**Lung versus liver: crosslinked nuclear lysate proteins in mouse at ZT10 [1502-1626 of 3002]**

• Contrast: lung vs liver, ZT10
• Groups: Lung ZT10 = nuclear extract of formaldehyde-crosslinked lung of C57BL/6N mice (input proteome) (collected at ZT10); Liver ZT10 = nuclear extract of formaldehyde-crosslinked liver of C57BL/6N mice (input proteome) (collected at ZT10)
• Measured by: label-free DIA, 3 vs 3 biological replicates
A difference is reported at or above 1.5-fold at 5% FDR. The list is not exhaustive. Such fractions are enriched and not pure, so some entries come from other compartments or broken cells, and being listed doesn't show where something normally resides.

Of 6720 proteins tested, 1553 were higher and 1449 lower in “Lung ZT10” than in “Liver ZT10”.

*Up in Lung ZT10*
{"Symbol": "Nedd4l", "Protein name": "E3 ubiquitin-protein ligase NEDD4-like", "Fold change": "5.3-fold", "Same direction in": "3/3"}
{"Symbol": "Otud7b", "Protein name": "OTU domain-containing protein 7B", "Fold change": "5.2-fold", "Same direction in": "3/3"}
{"Symbol": "Gramd4", "Protein name": "GRAM domain-containing protein 4", "Fold change": "5.2-fold", "Same direction in": "2/2"}
{"Symbol": "Erg", "Protein name": "Transcriptional regulator ERG", "Fold change": "5.2-fold", "Same direction in": "3/3"}
{"Symbol": "Sun2", "Protein name": "SUN domain-containing protein 2", "Fold change": "5.2-fold", "Same direction in": "3/3"}
{"Symbol": "Ampd3", "Protein name": "AMP deaminase 3", "Fold change": "5.2-fold", "Same direction in": "3/3"}
{"Symbol": "Tns2", "Protein name": "Tensin-2", "Fold change": "5.2-fold", "Same direction in": "3/3"}
{"Symbol": "Utrn", "Protein name": "Utrophin", "Fold change": "5.2-fold", "Same direction in": "3/3"}
{"Symbol": "Hbb-bs", "Protein name": "Beta-globin", "Fold change": "5.2-fold", "Same direction in": "3/3"}
{"Symbol": "Ppp1cc", "Protein name": "Serine/threonine-protein phosphatase PP1-gamma catalytic subunit", "Fold change": "5.2-fold", "Same direction in": "3/3"}
{"Symbol": "F5", "Protein name": "Coagulation factor V", "Fold change": "5.2-fold", "Same direction in": "3/3"}
{"Symbol": "Prkca", "Protein name": "Protein kinase C alpha type", "Fold change": "5.1-fold", "Same direction in": "3/3"}
{"Symbol": "Plpp3", "Protein name": "Phospholipid phosphatase 3", "Fold change": "5.1-fold", "Same direction in": "3/3"}
{"Symbol": "Fgg", "Protein name": "Fibrinogen gamma chain", "Fold change": "5.1-fold", "Same direction in": "3/3"}
{"Symbol": "Rufy2", "Protein name": "RUN and FYVE domain-containing protein 2", "Fold change": "5.1-fold", "Same direction in": "3/3"}
{"Symbol": "Kalrn", "Protein name": "Kalirin", "Fold change": "5.1-fold", "Same direction in": "3/3"}
{"Symbol": "Scamp2", "Protein name": "Secretory carrier-associated membrane protein 2", "Fold change": "5.1-fold", "Same direction in": "3/3"}
{"Symbol": "Sdc3", "Protein name": "Syndecan-3", "Fold change": "5.1-fold", "Same direction in": "3/3"}
{"Symbol": "Ralb", "Protein name": "Ras-related protein Ral-B", "Fold change": "5.1-fold", "Same direction in": "3/3"}
{"Symbol": "Cdr2l", "Protein name": "Cerebellar degeneration-related protein 2-like", "Fold change": "5.1-fold", "Same direction in": "3/3"}
{"Symbol": "Syne2", "Protein name": "Nesprin-2", "Fold change": "5.1-fold", "Same direction in": "3/3"}
{"Symbol": "Pltp", "Protein name": "Phospholipid transfer protein", "Fold change": "5.1-fold", "Same direction in": "3/3"}
{"Symbol": "Uaca", "Protein name": "Uveal autoantigen with coiled-coil domains and ankyrin repeats", "Fold change": "5.1-fold", "Same direction in": "3/3"}
{"Symbol": "Dcun1d3", "Protein name": "DCN1-like protein 3", "Fold change": "5-fold", "Same direction in": "3/3"}
{"Symbol": "Aldh18a1", "Protein name": "Delta-1-pyrroline-5-carboxylate synthase", "Fold change": "5-fold", "Same direction in": "3/3"}
{"Symbol": "Atp2a3", "Protein name": "Sarcoplasmic/endoplasmic reticulum calcium ATPase 3", "Fold change": "5-fold", "Same direction in": "3/3"}
{"Symbol": "Myh13", "Protein name": "Myosin, heavy polypeptide 13, skeletal muscle", "Fold change": "5-fold", "Same direction in": "3/3"}
{"Symbol": "Tmsb4x/Tmsb10", "Protein name": "Thymosin beta-4", "Fold change": "5-fold", "Same direction in": "3/3"}
{"Symbol": "Ear6", "Protein name": "Ear6 protein", "Fold change": "5-fold", "Same direction in": "3/3"}
{"Symbol": "Pgs1", "Protein name": "CDP-diacylglycerol--glycerol-3-phosphate 3-phosphatidyltransferase, mitochondrial", "Fold change": "5-fold", "Same direction in": "3/3"}
{"Symbol": "Sav1", "Protein name": "Protein salvador homolog 1", "Fold change": "5-fold", "Same direction in": "3/3"}
{"Symbol": "Ppp3ca", "Protein name": "Protein phosphatase 3 catalytic subunit alpha", "Fold change": "5-fold", "Same direction in": "3/3"}
{"Symbol": "Fga", "Protein name": "Fibrinogen alpha chain", "Fold change": "5-fold", "Same direction in": "3/3"}
{"Symbol": "Fes", "Protein name": "Tyrosine-protein kinase Fes/Fps", "Fold change": "5-fold", "Same direction in": "3/3"}
{"Symbol": "Arhgdia", "Protein name": "Rho GDP-dissociation inhibitor 1", "Fold change": "4.9-fold", "Same direction in": "3/3"}
{"Symbol": "Acot9", "Protein name": "Acyl-coenzyme A thioesterase 9, mitochondrial", "Fold change": "4.9-fold", "Same direction in": "3/3"}
{"Symbol": "Arl6ip5", "Protein name": "PRA1 family protein 3", "Fold change": "4.9-fold", "Same direction in": "3/3"}
{"Symbol": "Celf2", "Protein name": "CUGBP Elav-like family member 2", "Fold change": "4.9-fold", "Same direction in": "3/3"}
{"Symbol": "Kank2", "Protein name": "KN motif and ankyrin repeat domain-containing protein 2", "Fold change": "4.9-fold", "Same direction in": "3/3"}
{"Symbol": "Dock8", "Protein name": "Dedicator of cytokinesis protein 8", "Fold change": "4.9-fold", "Same direction in": "3/3"}
{"Symbol": "Bicd2", "Protein name": "Protein bicaudal D homolog 2", "Fold change": "4.9-fold", "Same direction in": "3/3"}
{"Symbol": "Syn2", "Protein name": "Synapsin-2", "Fold change": "4.9-fold", "Same direction in": "3/3"}
{"Symbol": "Napsa", "Protein name": "Napsin-A", "Fold change": "4.9-fold", "Same direction in": "3/3"}
{"Symbol": "Alb", "Protein name": "Albumin", "Fold change": "4.9-fold", "Same direction in": "3/3"}
{"Symbol": "Pald1", "Protein name": "Paladin", "Fold change": "4.9-fold", "Same direction in": "3/3"}
{"Symbol": "Hyal2", "Protein name": "Hyaluronidase-2", "Fold change": "4.9-fold", "Same direction in": "3/3"}
{"Symbol": "Arhgap25", "Protein name": "Rho GTPase-activating protein 25", "Fold change": "4.9-fold", "Same direction in": "3/3"}
{"Symbol": "Lzts3", "Protein name": "Leucine zipper putative tumor suppressor 3", "Fold change": "4.9-fold", "Same direction in": "2/2"}
{"Symbol": "Sipa1l3", "Protein name": "Signal-induced proliferation-associated 1-like protein 3", "Fold change": "4.9-fold", "Same direction in": "3/3"}
{"Symbol": "Stk24", "Protein name": "Serine/threonine-protein kinase 24", "Fold change": "4.8-fold", "Same direction in": "3/3"}
{"Symbol": "Hpcal1", "Protein name": "Hippocalcin-like protein 1", "Fold change": "4.8-fold", "Same direction in": "3/3"}
{"Symbol": "Tgfbi", "Protein name": "Transforming growth factor-beta-induced protein ig-h3", "Fold change": "4.8-fold", "Same direction in": "3/3"}
{"Symbol": "Oxct1", "Protein name": "Succinyl-CoA:3-ketoacid coenzyme A transferase 1, mitochondrial", "Fold change": "4.8-fold", "Same direction in": "3/3"}
{"Symbol": "Bpgm", "Protein name": "Bisphosphoglycerate mutase", "Fold change": "4.8-fold", "Same direction in": "3/3"}
{"Symbol": "Slc44a1", "Protein name": "Choline transporter-like protein 1", "Fold change": "4.7-fold", "Same direction in": "3/3"}
{"Symbol": "Aplp2", "Protein name": "Amyloid beta precursor like protein 2", "Fold change": "4.7-fold", "Same direction in": "3/3"}
{"Symbol": "Actn2", "Protein name": "Alpha-actinin-2", "Fold change": "4.7-fold", "Same direction in": "3/3"}
{"Symbol": "Nptn", "Protein name": "Neuroplastin", "Fold change": "4.7-fold", "Same direction in": "3/3"}
{"Symbol": "Ppp1r12a", "Protein name": "Protein phosphatase 1 regulatory subunit 12A", "Fold change": "4.7-fold", "Same direction in": "3/3"}
{"Symbol": "Sptlc2", "Protein name": "Serine palmitoyltransferase 2", "Fold change": "4.7-fold", "Same direction in": "3/3"}
{"Symbol": "Niban1", "Protein name": "Protein Niban 1", "Fold change": "4.7-fold", "Same direction in": "3/3"}
{"Symbol": "Peak1", "Protein name": "Inactive tyrosine-protein kinase PEAK1", "Fold change": "4.7-fold", "Same direction in": "3/3"}

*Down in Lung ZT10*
{"Gene name": "Mccc1", "Description": "Methylcrotonoyl-CoA carboxylase subunit alpha, mitochondrial", "Fold change": "4.9-fold", "Same direction in": "3/3"}
{"Gene name": "Fahd2a", "Description": "Oxaloacetate tautomerase Fahd2a, mitochondrial", "Fold change": "4.9-fold", "Same direction in": "3/3"}
{"Gene name": "Hykk", "Description": "Hydroxylysine kinase", "Fold change": "4.9-fold", "Same direction in": "2/2"}
{"Gene name": "Mrpl27", "Description": "Large ribosomal subunit protein bL27m", "Fold change": "4.9-fold", "Same direction in": "3/3"}
{"Gene name": "Ptgr3", "Description": "Prostaglandin reductase-3", "Fold change": "4.9-fold", "Same direction in": "3/3"}
{"Gene name": "Mrpl19", "Description": "Large ribosomal subunit protein bL19m", "Fold change": "4.8-fold", "Same direction in": "3/3"}
{"Gene name": "Naa16", "Description": "N-alpha-acetyltransferase 16, NatA auxiliary subunit", "Fold change": "4.8-fold", "Same direction in": "3/3"}
{"Gene name": "Umps", "Description": "Uridine 5'-monophosphate synthase", "Fold change": "4.8-fold", "Same direction in": "3/3"}
{"Gene name": "Rabggtb", "Description": "Geranylgeranyl transferase type-2 subunit beta", "Fold change": "4.8-fold", "Same direction in": "3/3"}
{"Gene name": "Upp2", "Description": "Uridine phosphorylase 2", "Fold change": "4.8-fold", "Same direction in": "2/2"}
{"Gene name": "Pnpo", "Description": "Pyridoxine-5'-phosphate oxidase", "Fold change": "4.8-fold", "Same direction in": "3/3"}
{"Gene name": "Lgals9", "Description": "Galectin-9", "Fold change": "4.8-fold", "Same direction in": "3/3"}
{"Gene name": "Mrps31", "Description": "Small ribosomal subunit protein mS31", "Fold change": "4.8-fold", "Same direction in": "3/3"}
{"Gene name": "Atp5f1c", "Description": "ATP synthase F(1) complex subunit gamma, mitochondrial", "Fold change": "4.8-fold", "Same direction in": "3/3"}
{"Gene name": "Mrpl37", "Description": "Large ribosomal subunit protein mL37", "Fold change": "4.8-fold", "Same direction in": "3/3"}
{"Gene name": "Etfrf1", "Description": "Electron transfer flavoprotein regulatory factor 1", "Fold change": "4.8-fold", "Same direction in": "3/3"}
{"Gene name": "Nat2", "Description": "Arylamine N-acetyltransferase 2", "Fold change": "4.8-fold", "Same direction in": "3/3"}
{"Gene name": "Ccdc51", "Description": "Mitochondrial potassium channel", "Fold change": "4.8-fold", "Same direction in": "3/3"}
{"Gene name": "Dnajc19", "Description": "Mitochondrial import inner membrane translocase subunit TIM14", "Fold change": "4.8-fold", "Same direction in": "3/3"}
{"Gene name": "Mrps15", "Description": "Small ribosomal subunit protein uS15m", "Fold change": "4.8-fold", "Same direction in": "3/3"}
{"Gene name": "Ugt1a6", "Description": "UDP-glucuronosyltransferase 1A6", "Fold change": "4.8-fold", "Same direction in": "3/3"}
{"Gene name": "Sdhc", "Description": "Succinate dehydrogenase cytochrome b560 subunit, mitochondrial", "Fold change": "4.7-fold", "Same direction in": "3/3"}
{"Gene name": "Mvk", "Description": "Mevalonate kinase", "Fold change": "4.7-fold", "Same direction in": "3/3"}
{"Gene name": "Slc25a16", "Description": "Solute carrier family 25 member 16", "Fold change": "4.7-fold", "Same direction in": "3/3"}
{"Gene name": "Rps28", "Description": "Small ribosomal subunit protein eS28", "Fold change": "4.7-fold", "Same direction in": "3/3"}
{"Gene name": "Aldh8a1", "Description": "2-aminomuconic semialdehyde dehydrogenase", "Fold change": "4.7-fold", "Same direction in": "2/2"}
{"Gene name": "Dnph1", "Description": "5-hydroxymethyl-dUMP N-hydrolase", "Fold change": "4.7-fold", "Same direction in": "3/3"}
{"Gene name": "Slc4a4", "Description": "Electrogenic sodium bicarbonate cotransporter 1", "Fold change": "4.7-fold", "Same direction in": "3/3"}
{"Gene name": "Mecr", "Description": "Enoyl-[acyl-carrier-protein] reductase, mitochondrial", "Fold change": "4.7-fold", "Same direction in": "3/3"}
{"Gene name": "Axl", "Description": "Tyrosine-protein kinase receptor UFO", "Fold change": "4.7-fold", "Same direction in": "3/3"}
{"Gene name": "Slc25a20", "Description": "Mitochondrial carnitine/acylcarnitine carrier protein", "Fold change": "4.6-fold", "Same direction in": "3/3"}
{"Gene name": "Mrpl14", "Description": "Large ribosomal subunit protein uL14m", "Fold change": "4.6-fold", "Same direction in": "3/3"}
{"Gene name": "Mrrf", "Description": "Ribosome-recycling factor, mitochondrial", "Fold change": "4.6-fold", "Same direction in": "3/3"}
{"Gene name": "Mrpl23", "Description": "Large ribosomal subunit protein uL23m", "Fold change": "4.6-fold", "Same direction in": "3/3"}
{"Gene name": "Mrpl47", "Description": "Large ribosomal subunit protein uL29m", "Fold change": "4.6-fold", "Same direction in": "3/3"}
{"Gene name": "Baat", "Description": "Bile acid-CoA:amino acid N-acyltransferase", "Fold change": "4.6-fold", "Same direction in": "2/2"}
{"Gene name": "Sdsl", "Description": "Serine dehydratase-like", "Fold change": "4.6-fold", "Same direction in": "3/3"}
{"Gene name": "Rpl37a", "Description": "Large ribosomal subunit protein eL43", "Fold change": "4.6-fold", "Same direction in": "3/3"}
{"Gene name": "Timm21", "Description": "Mitochondrial import inner membrane translocase subunit Tim21", "Fold change": "4.6-fold", "Same direction in": "2/2"}
{"Gene name": "Deptor", "Description": "DEP domain-containing mTOR-interacting protein", "Fold change": "4.5-fold", "Same direction in": "3/3"}
{"Gene name": "Ndufaf6", "Description": "NADH dehydrogenase (ubiquinone) complex I, assembly factor 6", "Fold change": "4.5-fold", "Same direction in": "2/2"}
{"Gene name": "Gatm", "Description": "Glycine amidinotransferase, mitochondrial", "Fold change": "4.5-fold", "Same direction in": "3/3"}
{"Gene name": "Aars1", "Description": "Alanine--tRNA ligase, cytoplasmic", "Fold change": "4.5-fold", "Same direction in": "3/3"}
{"Gene name": "Rps27l", "Description": "Small ribosomal subunit protein eS27-like", "Fold change": "4.5-fold", "Same direction in": "3/3"}
{"Gene name": "Abca2", "Description": "ATP-binding cassette sub-family A member 2", "Fold change": "4.5-fold", "Same direction in": "2/2"}
{"Gene name": "Ndufaf4", "Description": "NADH dehydrogenase [ubiquinone] 1 alpha subcomplex assembly factor 4", "Fold change": "4.5-fold", "Same direction in": "3/3"}
{"Gene name": "Rpl29", "Description": "Large ribosomal subunit protein eL29", "Fold change": "4.5-fold", "Same direction in": "3/3"}
{"Gene name": "Ctsb", "Description": "Cathepsin B", "Fold change": "4.5-fold", "Same direction in": "3/3"}
{"Gene name": "Mrpl38", "Description": "Large ribosomal subunit protein mL38", "Fold change": "4.5-fold", "Same direction in": "3/3"}
{"Gene name": "Atp5mg", "Description": "ATP synthase F(0) complex subunit g, mitochondrial", "Fold change": "4.4-fold", "Same direction in": "3/3"}
{"Gene name": "Cryzl2", "Description": "Quinone oxidoreductase-like protein 2", "Fold change": "4.4-fold", "Same direction in": "3/3"}
{"Gene name": "Scarb1", "Description": "Scavenger receptor class B member 1", "Fold change": "4.4-fold", "Same direction in": "2/2"}
{"Gene name": "Hdlbp", "Description": "Vigilin", "Fold change": "4.4-fold", "Same direction in": "3/3"}
{"Gene name": "Tpi1", "Description": "Triosephosphate isomerase", "Fold change": "4.4-fold", "Same direction in": "3/3"}
{"Gene name": "Atp5f1e", "Description": "ATP synthase F(1) complex subunit epsilon, mitochondrial", "Fold change": "4.4-fold", "Same direction in": "3/3"}
{"Gene name": "Sec61b", "Description": "Protein transport protein Sec61 subunit beta", "Fold change": "4.4-fold", "Same direction in": "3/3"}
{"Gene name": "Mtco2", "Description": "Cytochrome c oxidase subunit 2", "Fold change": "4.4-fold", "Same direction in": "3/3"}
{"Gene name": "Alad", "Description": "Delta-aminolevulinic acid dehydratase", "Fold change": "4.4-fold", "Same direction in": "3/3"}
{"Gene name": "Mbl1", "Description": "Mannose-binding protein A", "Fold change": "4.4-fold", "Same direction in": "3/3"}
{"Gene name": "Aldh1a7", "Description": "Aldehyde dehydrogenase, cytosolic 1", "Fold change": "4.4-fold", "Same direction in": "3/3"}
{"Gene name": "Mgmt", "Description": "Methylated-DNA--protein-cysteine methyltransferase", "Fold change": "4.4-fold", "Same direction in": "2/2"}
{"Gene name": "Pmpca", "Description": "Mitochondrial-processing peptidase subunit alpha", "Fold change": "4.4-fold", "Same direction in": "3/3"}
{"Gene name": "Scrn2", "Description": "Secernin-2", "Fold change": "4.4-fold", "Same direction in": "3/3"}